== Arabidopsis thaliana LTPG13 Non-specific lipid transfer protein GPI-anchored 13 ==

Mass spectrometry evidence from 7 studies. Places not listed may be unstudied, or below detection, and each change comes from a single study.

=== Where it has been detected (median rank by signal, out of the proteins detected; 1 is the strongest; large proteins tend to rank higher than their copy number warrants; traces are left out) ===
• leaf [#1900 of 3200 (3 studies, 1800 to 2300)]
• seedling [#3100 of 6800 (1 study)]
• leaf epidermis [#2300 of 3700 (1 study)]
• leaf epidermis (Arabidopsis thaliana with Fusarium graminearum) [#2500 of 3600 (1 study)]

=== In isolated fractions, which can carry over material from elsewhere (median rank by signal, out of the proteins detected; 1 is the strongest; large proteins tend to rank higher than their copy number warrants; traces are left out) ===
• leaf, apoplastic fluid [#200 of 1300 (1 study)]

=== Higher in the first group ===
• pNHP1 line vs wild type [leaves of 28-day-old Arabidopsis thaliana plants]: 4.1-fold (n=3)
• pNHP2 line vs wild type [leaves of 28-day-old Arabidopsis thaliana plants]: 4.9-fold (n=3)
• nitrogen starvation vs control with nitrogen, in atg5 knockout [Arabidopsis thaliana plants]: 3.5-fold (n=4)
• nitrogen starvation vs control with nitrogen, in atg7 knockout [Arabidopsis thaliana plants]: 1.8-fold (n=4)

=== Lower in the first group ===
• carbon starvation vs control with carbon, in atg5 knockout [Arabidopsis thaliana plants]: 1.6-fold (n=4)
• carbon starvation vs control with carbon, in atg7 knockout [Arabidopsis thaliana plants]: 1.9-fold (n=4)